## Drosophila melanogaster snz (FI21262p1) [Q9W3N0]

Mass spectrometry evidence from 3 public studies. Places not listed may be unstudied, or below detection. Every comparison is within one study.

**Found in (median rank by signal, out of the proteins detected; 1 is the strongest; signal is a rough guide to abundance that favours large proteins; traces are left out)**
- S2R+ cells: rank 2400 of 4200 (1 study)
- prepupa: rank 3100 of 6900 (1 study)

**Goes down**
- Fl(2)d knockdown vs lacZ control knockdown [Drosophila S2R+ cells]: 1.5x (n=4)

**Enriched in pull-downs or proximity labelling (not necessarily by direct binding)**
- dSTING-MiniTurbo pull-down vs EGFP control [streptavidin pull-downs of biotinylated proteins from Drosophila S2 cells]: 6.2x (n=6)